# Sus scrofa Sulfotransferase (SULT2A1)

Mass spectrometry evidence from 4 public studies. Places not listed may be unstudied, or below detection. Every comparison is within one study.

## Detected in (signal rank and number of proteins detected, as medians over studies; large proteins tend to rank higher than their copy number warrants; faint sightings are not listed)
  liver	#310 of 3700 (2 studies, 220 to 390)
  endometrium	#1200 of 5100 (1 study)

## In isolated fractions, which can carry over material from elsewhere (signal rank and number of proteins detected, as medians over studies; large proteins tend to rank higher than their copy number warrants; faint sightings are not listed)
  liver, microsomes	#110 of 1600 (1 study)